== XP_005660829.1 (neutral alpha-glucosidase AB isoform X3) in Sus scrofa ==

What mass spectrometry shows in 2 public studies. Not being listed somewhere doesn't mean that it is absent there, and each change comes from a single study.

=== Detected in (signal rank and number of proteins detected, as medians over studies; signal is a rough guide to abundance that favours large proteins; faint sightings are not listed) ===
  skeletal muscle (thigh): #700 of 1700 (1 study)
  skeletal muscle (upper arm): #720 of 1600 (1 study)
  heart: #750 of 1700 (1 study)